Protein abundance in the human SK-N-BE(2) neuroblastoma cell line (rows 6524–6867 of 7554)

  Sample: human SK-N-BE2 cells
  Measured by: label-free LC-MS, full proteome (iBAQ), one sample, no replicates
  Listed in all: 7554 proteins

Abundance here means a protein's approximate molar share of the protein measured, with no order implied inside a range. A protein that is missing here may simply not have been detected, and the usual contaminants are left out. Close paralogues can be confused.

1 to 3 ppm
symbol,accession,protein
ABCA2,Q9BZC7,ATP-binding cassette sub-family A member 2
ADAM12,O43184,Disintegrin and metalloproteinase domain-containing protein 12
ADCK1,Q86TW2,AarF domain-containing protein kinase 1
ADCK2,Q7Z695,Uncharacterized aarF domain-containing protein kinase 2
ADCY7,P51828,Adenylate cyclase type 7
ADPRH,P54922,ADP-ribosylhydrolase ARH1
AEBP1,Q8IUX7,Adipocyte enhancer-binding protein 1
AHCTF1,Q8WYP5,Protein ELYS
AHCYL2,Q96HN2,Adenosylhomocysteinase 3
AKAP11,Q9UKA4,A-kinase anchor protein 11
ANKRD11,Q6UB99,Ankyrin repeat domain-containing protein 11
ANKRD27,Q96NW4,Ankyrin repeat domain-containing protein 27
ANKRD39,Q53RE8,Ankyrin repeat domain-containing protein 39
ANKRD50,Q9ULJ7,Ankyrin repeat domain-containing protein 50
ANXA3,P12429,Annexin A3
APBB2,Q92870,Amyloid beta precursor protein binding family B member 2
APLF,Q8IW19,Aprataxin and PNK-like factor
AREL1,O15033,Apoptosis-resistant E3 ubiquitin protein ligase 1
ARF4,P18085,ADP-ribosylation factor 4
ARHGEF10,O15013,Rho guanine nucleotide exchange factor 10
ARHGEF16,Q5VV41,Rho guanine nucleotide exchange factor 16
ARID5B,Q14865,AT-rich interactive domain-containing protein 5B
ATG2B,Q96BY7,Autophagy-related protein 2 homolog B
AUTS2,Q8WXX7,Autism susceptibility gene 2 protein
B3GLCT,Q6Y288,"Beta-1,3-glucosyltransferase"
B3GNT2,Q9NY97,"N-acetyllactosaminide beta-1,3-N-acetylglucosaminyltransferase 2"
B4GALNT1,Q00973,"Beta-1,4 N-acetylgalactosaminyltransferase 1"
BAZ2A,Q9UIF9,Bromodomain adjacent to zinc finger domain protein 2A
BCL2L11,O43521,Bcl-2-like protein 11
BICRA,Q9NZM4,BRD4-interacting chromatin-remodeling complex-associated protein
BLTP1,Q2LD37,Bridge-like lipid transfer protein family member 1
BLTP3B,A0JNW5,Bridge-like lipid transfer protein family member 3B
BRCA2,P51587,Breast cancer type 2 susceptibility protein
BRSK1,Q8TDC3,Serine/threonine-protein kinase BRSK1
BTBD1,Q9H0C5,BTB/POZ domain-containing protein 1
BTN3A2,P78410,Butyrophilin subfamily 3 member A2
C1orf21,Q9H246,Uncharacterized protein C1orf21
C1orf52,Q8N6N3,UPF0690 protein C1orf52
C1QBP,Q07021,"Complement component 1 Q subcomponent-binding protein, mitochondrial"
C2CD2,Q9Y426,C2 domain-containing protein 2
C9JYP6,C9JYP6,
C9orf72,Q96LT7,Guanine nucleotide exchange factor C9orf72
CAMSAP3,Q9P1Y5,Calmodulin-regulated spectrin-associated protein 3
CARD9,Q9H257,Caspase recruitment domain-containing protein 9
CASKIN1,Q8WXD9,Caskin-1
CASP8AP2,Q9UKL3,CASP8-associated protein 2
CASZ1,Q86V15,Zinc finger protein castor homolog 1
CCDC82,Q8N4S0,Coiled-coil domain-containing protein 82
CCNA2,P20248,Cyclin-A2
CCNL2,Q96S94,Cyclin-L2
CD55,P08174,Complement decay-accelerating factor
CDK10,Q15131,Cyclin-dependent kinase 10
CDKN2D,P55273,Cyclin-dependent kinase 4 inhibitor D
CDON,Q4KMG0,Cell adhesion molecule-related/down-regulated by oncogenes
CENPU,Q71F23,Centromere protein U
CHD6,Q8TD26,Chromodomain-helicase-DNA-binding protein 6
CHST10,O43529,Carbohydrate sulfotransferase 10
CLVS1,Q8IUQ0,Clavesin-1
CMIP,Q8IY22,C-Maf-inducing protein
CNNM2,Q9H8M5,Metal transporter CNNM2
CNOT6,Q9ULM6,CCR4-NOT transcription complex subunit 6
COL21A1,Q96P44,Collagen alpha-1(XXI) chain
COL4A2,P08572,Collagen alpha-2(IV) chain
COL6A6,A6NMZ7,Collagen alpha-6(VI) chain
CPAP,Q9HC77,Centrosomal P4.1-associated protein
CREG1,O75629,Protein CREG1
CTDSPL,O15194,CTD small phosphatase-like protein
CTNNAL1,Q9UBT7,Alpha-catulin
CXCR4,P61073,C-X-C chemokine receptor type 4
DAPK1,P53355,Death-associated protein kinase 1
DEPDC5,O75140,GATOR1 complex protein DEPDC5
DHX34,Q14147,Probable ATP-dependent RNA helicase DHX34
DISP2,A7MBM2,Protein dispatched homolog 2
DMXL1,Q9Y485,DmX-like protein 1
DPP8,Q6V1X1,Dipeptidyl peptidase 8
DSTYK,Q6XUX3,Dual serine/threonine and tyrosine protein kinase
DTX2,Q86UW9,Probable E3 ubiquitin-protein ligase DTX2
DUSP23,Q9BVJ7,Dual specificity protein phosphatase 23
EDEM1,Q92611,ER degradation-enhancing alpha-mannosidase-like protein 1
EDRF1,Q3B7T1,Erythroid differentiation-related factor 1
EEF1AKMT2,Q5JPI9,EEF1A lysine methyltransferase 2
ELK1,P19419,ETS domain-containing protein Elk-1
ELOVL1,Q9BW60,Very long chain fatty acid elongase 1
EML6,Q6ZMW3,Echinoderm microtubule-associated protein-like 6
ENGASE,Q8NFI3,Cytosolic endo-beta-N-acetylglucosaminidase
EPB41L5,Q9HCM4,Band 4.1-like protein 5
EPHA1,P21709,Ephrin type-A receptor 1
EPHB3,P54753,Ephrin type-B receptor 3
EPS8L2,Q9H6S3,Epidermal growth factor receptor kinase substrate 8-like protein 2
ERBB2,P04626,Receptor tyrosine-protein kinase erbB-2
ERCC8,Q13216,DNA excision repair protein ERCC-8
EXO1,Q9UQ84,Exonuclease 1
FAM117B,Q6P1L5,Protein FAM117B
FAM171A1,Q5VUB5,Protein FAM171A1
FAM53B,Q14153,Protein FAM53B
FANCB,Q8NB91,Fanconi anemia group B protein
FANCF,Q9NPI8,Fanconi anemia group F protein
FARP2,O94887,"FERM, ARHGEF and pleckstrin domain-containing protein 2"
FBXL17,Q9UF56,F-box/LRR-repeat protein 17
FBXW11,Q9UKB1,F-box/WD repeat-containing protein 11
FBXW4,P57775,F-box/WD repeat-containing protein 4
FCHSD1,Q86WN1,F-BAR and double SH3 domains protein 1
FES,P07332,Tyrosine-protein kinase Fes/Fps
FGD4,Q96M96,"FYVE, RhoGEF and PH domain-containing protein 4"
FHIP1B,Q8N612,FHF complex subunit HOOK-interacting protein 1B
FIZ1,Q96SL8,Flt3-interacting zinc finger protein 1
GALNT6,Q8NCL4,Polypeptide N-acetylgalactosaminyltransferase 6
GATM,P50440,"Glycine amidinotransferase, mitochondrial"
GFOD2,Q3B7J2,Glucose-fructose oxidoreductase domain-containing protein 2
GFRA1,P56159,GDNF family receptor alpha-1
GMCL1,Q96IK5,Germ cell-less protein-like 1
GPBP1,Q86WP2,Vasculin
GPBP1L1,Q9HC44,Vasculin-like protein 1
GRAMD1B,Q3KR37,Protein Aster-B
GREB1,Q4ZG55,Protein GREB1
GTDC1,Q4AE62,tRNA-queuosine alpha-mannosyltransferase
GTF2IRD1,Q9UHL9,General transcription factor II-I repeat domain-containing protein 1
GZF1,Q9H116,GDNF-inducible zinc finger protein 1
HBP1,O60381,HMG box-containing protein 1
HELZ2,Q9BYK8,3'-5' exoribonuclease HELZ2
HENMT1,Q5T8I9,Small RNA 2'-O-methyltransferase
HERC5,Q9UII4,E3 ISG15--protein ligase HERC5
HEXIM2,Q96MH2,Protein HEXIM2
HGF,P14210,Hepatocyte growth factor
HMGXB3,Q12766,HMG domain-containing protein 3
HOMER3,Q9NSC5,Homer protein homolog 3
HSF2,Q03933,Heat shock factor protein 2
IFT57,Q9NWB7,Intraflagellar transport protein 57 homolog
IGFBP5,P24593,Insulin-like growth factor-binding protein 5
IKBKE,Q14164,Inhibitor of nuclear factor kappa-B kinase subunit epsilon
IL3RA,P26951,Interleukin-3 receptor subunit alpha
INPP5A,Q14642,Inositol polyphosphate-5-phosphatase A
IRF9,Q00978,Interferon regulatory factor 9
JARID2,Q92833,Protein Jumonji
KANSL1,Q7Z3B3,KAT8 regulatory NSL complex subunit 1
KAT14,Q9H8E8,Cysteine-rich protein 2-binding protein
KCNMA1,Q12791,Calcium-activated potassium channel subunit alpha-1
KDM2B,Q8NHM5,Lysine-specific demethylase 2B
KIF1A,Q12756,Kinesin-like protein KIF1A
KMT2C,Q8NEZ4,Histone-lysine N-methyltransferase 2C
L3MBTL3,Q96JM7,Lethal(3)malignant brain tumor-like protein 3
LHPP,Q9H008,Phospholysine phosphohistidine inorganic pyrophosphate phosphatase
LMO4,P61968,LIM domain transcription factor LMO4
LOXL3,P58215,Lysyl oxidase homolog 3
LRIF1,Q5T3J3,Ligand-dependent nuclear receptor-interacting factor 1
LRRC45,Q96CN5,Leucine-rich repeat-containing protein 45
LRRC58,Q96CX6,Leucine-rich repeat-containing protein 58
LXN,Q9BS40,Latexin
MAN2A2,P49641,Alpha-mannosidase 2x
MAN2B2,Q9Y2E5,Epididymis-specific alpha-mannosidase
MAP3K3,Q99759,Mitogen-activated protein kinase kinase kinase 3
MAP4K2,Q12851,Mitogen-activated protein kinase kinase kinase kinase 2
MBD4,O95243,Methyl-CpG-binding domain protein 4
MBD6,Q96DN6,Methyl-CpG-binding domain protein 6
MBOAT1,Q6ZNC8,Membrane-bound glycerophospholipid O-acyltransferase 1
MED13,Q9UHV7,Mediator of RNA polymerase II transcription subunit 13
MED13L,Q71F56,Mediator of RNA polymerase II transcription subunit 13-like
MFSD6,Q6ZSS7,Major facilitator superfamily domain-containing protein 6
MICAL2,O94851,[F-actin]-monooxygenase MICAL2
MICALL2,Q8IY33,MICAL-like protein 2
MMP14,P50281,Matrix metalloproteinase-14
MOB2,Q70IA6,MOB kinase activator 2
MPND,Q8N594,MPN domain-containing protein
MTCL1,Q9Y4B5,Microtubule cross-linking factor 1
MTHFSD,Q2M296,Methenyltetrahydrofolate synthase domain-containing protein
MYO5A,Q9Y4I1,Unconventional myosin-Va
MYO9A,B2RTY4,Unconventional myosin-IXa
N4BP2,Q86UW6,NEDD4-binding protein 2
NBEAL2,Q6ZNJ1,Neurobeachin-like protein 2
NBR1,Q14596,Next to BRCA1 gene 1 protein
NDST1,P52848,Bifunctional heparan sulfate N-deacetylase/N-sulfotransferase 1
NEU3,Q9UQ49,Sialidase-3
NFATC4,Q14934,"Nuclear factor of activated T-cells, cytoplasmic 4"
NHLRC3,Q5JS37,NHL repeat-containing protein 3
NPC1,O15118,NPC intracellular cholesterol transporter 1
NPR2,P20594,Atrial natriuretic peptide receptor 2
NUDT18,Q6ZVK8,8-oxo-dGDP phosphatase NUDT18
OSBPL7,Q9BZF2,Oxysterol-binding protein-related protein 7
OSCP1,Q8WVF1,Protein OSCP1
OTUD5,Q96G74,OTU domain-containing protein 5
PAFAH2,Q99487,"Platelet-activating factor acetylhydrolase 2, cytoplasmic"
PANK2,Q9BZ23,"Pantothenate kinase 2, mitochondrial"
PARP14,Q460N5,Protein mono-ADP-ribosyltransferase PARP14
PCDH9,Q9HC56,Protocadherin-9
PCNT,O95613,Pericentrin
PDCD2,Q16342,Programmed cell death protein 2
PDE3A,Q14432,"cGMP-inhibited 3',5'-cyclic phosphodiesterase 3A"
PFKFB4,Q16877,"6-phosphofructo-2-kinase/fructose-2,6-bisphosphatase 4"
PIP4K2B,P78356,Phosphatidylinositol 5-phosphate 4-kinase type-2 beta
PITX1,P78337,Pituitary homeobox 1
PKD2,Q13563,Polycystin-2
PKP2,Q99959,Plakophilin-2
PKP3,Q9Y446,Plakophilin-3
PKP4,Q99569,Plakophilin-4
PLA2G4A,P47712,Cytosolic phospholipase A2
PLPP6,Q8IY26,Polyisoprenoid diphosphate/phosphate phosphohydrolase PLPP6
PLXNA3,P51805,Plexin-A3
PLXNA4,Q9HCM2,Plexin-A4
PMS2P11,Q13670,Putative postmeiotic segregation increased 2-like protein 11
PPIP5K1,Q6PFW1,Inositol hexakisphosphate and diphosphoinositol-pentakisphosphate kinase 1
PPP1R16B,Q96T49,Protein phosphatase 1 regulatory inhibitor subunit 16B
PPP1R3D,O95685,Protein phosphatase 1 regulatory subunit 3D
PPP2R2D,Q66LE6,Serine/threonine-protein phosphatase 2A 55 kDa regulatory subunit B delta isoform
PRDM10,Q9NQV6,PR domain zinc finger protein 10
PRELID1,Q9Y255,"PRELI domain-containing protein 1, mitochondrial"
PRKAB1,Q9Y478,5'-AMP-activated protein kinase subunit beta-1
PRKCB,P05771,Protein kinase C beta type
PRKD1,Q15139,Serine/threonine-protein kinase D1
PTPN13,Q12923,Tyrosine-protein phosphatase non-receptor type 13
PTPN7,P35236,Tyrosine-protein phosphatase non-receptor type 7
PTPRM,P28827,Receptor-type tyrosine-protein phosphatase mu
PUS10,Q3MIT2,tRNA pseudouridine synthase Pus10
PYGO1,Q9Y3Y4,Pygopus homolog 1
R3HCC1L,Q7Z5L2,Coiled-coil domain-containing protein R3HCC1L
RAB11FIP1,Q6WKZ4,Rab11 family-interacting protein 1
RAB34,Q9BZG1,Ras-related protein Rab-34
RAB39B,Q96DA2,Ras-related protein Rab-39B
RAB43,Q86YS6,Ras-related protein Rab-43
RAD51,Q06609,DNA repair protein RAD51 homolog 1
RAD54B,Q9Y620,DNA repair and recombination protein RAD54B
RALGAPA2,Q2PPJ7,Ral GTPase-activating protein subunit alpha-2
RALGPS2,Q86X27,Ras-specific guanine nucleotide-releasing factor RalGPS2
RAPGEF2,Q9Y4G8,Rap guanine nucleotide exchange factor 2
RASA4/RASA4B,O43374,Ras GTPase-activating protein 4
RBM12B,Q8IXT5,RNA-binding protein 12B
RBPMS,Q93062,RNA-binding protein with multiple splicing
RC3H1,Q5TC82,Roquin-1
REEP4,Q9H6H4,Receptor expression-enhancing protein 4
RGL1,Q9NZL6,Ral guanine nucleotide dissociation stimulator-like 1
RHOBTB3,O94955,Rho-related BTB domain-containing protein 3
RIMS2,Q9UQ26,Regulating synaptic membrane exocytosis protein 2
RNF216,Q9NWF9,E3 ubiquitin-protein ligase RNF216
RNF34,Q969K3,E3 ubiquitin-protein ligase RNF34
ROBO2,Q9HCK4,Roundabout homolog 2
RPP40,O75818,Ribonuclease P protein subunit p40
RPS6KA5,O75582,Ribosomal protein S6 kinase alpha-5
RREB1,Q92766,Ras-responsive element-binding protein 1
RRP36/ING2,Q96EU6,Ribosomal RNA processing protein 36 homolog
RTKN,Q9BST9,Rhotekin
SARAF,Q96BY9,Store-operated calcium entry-associated regulatory factor
SATB2,Q9UPW6,DNA-binding protein SATB2
SBF2,Q86WG5,Myotubularin-related protein 13
SCAF11,Q99590,Protein SCAF11
SCN3A,Q9NY46,Sodium channel protein type 3 subunit alpha
SDC2,P34741,Syndecan-2
SDF2L1,Q9HCN8,Stromal cell-derived factor 2-like protein 1
SECISBP2L,Q93073,Selenocysteine insertion sequence-binding protein 2-like
SESN1,Q9Y6P5,Sestrin-1
SEZ6,Q53EL9,Seizure protein 6 homolog
SFI1,A8K8P3,Protein SFI1 homolog
SGSM2,O43147,Small G protein signaling modulator 2
SHB,Q15464,SH2 domain-containing adapter protein B
SHKBP1,Q8TBC3,SH3KBP1-binding protein 1
SIGLEC6,O43699,Sialic acid-binding Ig-like lectin 6
SLC12A4,Q9UP95,Solute carrier family 12 member 4
SLC1A4,P43007,Neutral amino acid transporter A
SLC35F6,Q8N357,Solute carrier family 35 member F6
SLC9A6,Q92581,Sodium/hydrogen exchanger 6
SMG6,Q86US8,Telomerase-binding protein EST1A
SMPD2,O60906,Sphingomyelin phosphodiesterase 2
SMURF1,Q9HCE7,E3 ubiquitin-protein ligase SMURF1
SNRNP35,Q16560,U11/U12 small nuclear ribonucleoprotein 35 kDa protein
SNX16,P57768,Sorting nexin-16
SNX29,Q8TEQ0,Sorting nexin-29
SOBP,A7XYQ1,Sine oculis-binding protein homolog
SOX7,Q9BT81,Transcription factor SOX-7
SP110,Q9HB58,Sp110 nuclear body protein
SPECC1L,Q69YQ0,Cytospin-A
SPICE1,Q8N0Z3,Spindle and centriole-associated protein 1
SPRTN,Q9H040,DNA-dependent metalloprotease SPRTN
SPRYD3,Q8NCJ5,SPRY domain-containing protein 3
SRD5A3,Q9H8P0,Polyprenal reductase
SRGAP3,O43295,SLIT-ROBO Rho GTPase-activating protein 3
STAP2,Q9UGK3,Signal-transducing adaptor protein 2
STAT5A,P42229,Signal transducer and activator of transcription 5A
STIL,Q15468,SCL-interrupting locus protein
STK17B,O94768,Serine/threonine-protein kinase 17B
STK38L,Q9Y2H1,Serine/threonine-protein kinase 38-like
SYCP1,Q15431,Synaptonemal complex protein 1
TACC1,O75410,Transforming acidic coiled-coil-containing protein 1
TAPBPL,Q9BX59,Tapasin-related protein
TASOR2,Q5VWN6,Protein TASOR 2
TAX1BP1,Q86VP1,Tax1-binding protein 1
TBC1D22B,Q9NU19,TBC1 domain family member 22B
TCF19,Q9Y242,Transcription factor 19
TCF20,Q9UGU0,Transcription factor 20
TCF7L2,Q9NQB0,Transcription factor 7-like 2
TDRD7,Q8NHU6,Tudor domain-containing protein 7
TEDC2,Q7L2K0,Tubulin epsilon and delta complex protein 2
TEFM,Q96QE5,"Transcription elongation factor, mitochondrial"
TENT2,Q6PIY7,Poly(A) RNA polymerase GLD2
TFDP2,Q14188,Transcription factor Dp-2
TGIF1,Q15583,Homeobox protein TGIF1
THOC7,Q6I9Y2,THO complex subunit 7
TIAM2,Q8IVF5,Rho guanine nucleotide exchange factor TIAM2
TIFAB,Q6ZNK6,TRAF-interacting protein with FHA domain-containing protein B
TLE4,Q04727,Transducin-like enhancer protein 4
TMEM183A/TMEM183BP,Q8IXX5,Transmembrane protein 183A
TMEM268,Q5VZI3,Transmembrane protein 268
TMEM94,Q12767,Transmembrane protein 94
TMIGD2,Q96BF3,Transmembrane and immunoglobulin domain-containing protein 2
TNS1,Q9HBL0,Tensin-1
TOM1L2,Q6ZVM7,TOM1-like protein 2
TOPORS,Q9NS56,E3 ubiquitin-protein ligase Topors
TRIM11,Q96F44,E3 ubiquitin-protein ligase TRIM11
TRIM21,P19474,E3 ubiquitin-protein ligase TRIM21
TRIM37,O94972,E3 ubiquitin-protein ligase TRIM37
TRIM38,O00635,E3 ubiquitin-protein ligase TRIM38
TRIM46,Q7Z4K8,Tripartite motif-containing protein 46
TSHZ2,Q9NRE2,Teashirt homolog 2
TTC17,Q96AE7,Tetratricopeptide repeat protein 17
TTC39A,Q5SRH9,Tetratricopeptide repeat protein 39A
TTC39C,Q8N584,Tetratricopeptide repeat protein 39C
TTPAL,Q9BTX7,Alpha-tocopherol transfer protein-like
UACA,Q9BZF9,Uveal autoantigen with coiled-coil domains and ankyrin repeats
UBE2J1,Q9Y385,Ubiquitin-conjugating enzyme E2 J1
UGGT2,Q9NYU1,UDP-glucose:glycoprotein glucosyltransferase 2
UNKL,Q9H9P5,Putative E3 ubiquitin-protein ligase UNKL
USP32,Q8NFA0,Ubiquitin carboxyl-terminal hydrolase 32
USP37,Q86T82,Ubiquitin carboxyl-terminal hydrolase 37
USP40,Q9NVE5,Ubiquitin carboxyl-terminal hydrolase 40
VAV3,Q9UKW4,Guanine nucleotide exchange factor VAV3
VRK3,Q8IV63,Serine/threonine-protein kinase VRK3
WDR19,Q8NEZ3,WD repeat-containing protein 19
WDR20,Q8TBZ3,WD repeat-containing protein 20
WDR83,Q9BRX9,WD repeat domain-containing protein 83
WRAP53,Q9BUR4,Telomerase Cajal body protein 1
WRAP73,Q9P2S5,WD repeat-containing protein WRAP73
WWOX,Q9NZC7,WW domain-containing oxidoreductase
XKR7,Q5GH72,XK-related protein 7
YY1AP1,Q9H869,YY1-associated protein 1
ZBED4,O75132,Zinc finger BED domain-containing protein 4
ZC3H10,Q96K80,Zinc finger CCCH domain-containing protein 10
ZC3H12A,Q5D1E8,Endoribonuclease ZC3H12A
ZFHX4,Q86UP3,Zinc finger homeobox protein 4
ZFYVE1,Q9HBF4,Zinc finger FYVE domain-containing protein 1
ZFYVE9,O95405,Zinc finger FYVE domain-containing protein 9
ZKSCAN4,Q969J2,Zinc finger protein with KRAB and SCAN domains 4
ZNF131,P52739,Zinc finger protein 131
ZNF507,Q8TCN5,Zinc finger protein 507
ZNF623,O75123,Zinc finger protein 623
ZNF644,Q9H582,Zinc finger protein 644
ZNFX1,Q9P2E3,NFX1-type zinc finger-containing protein 1
ZXDC,Q2QGD7,Zinc finger protein ZXDC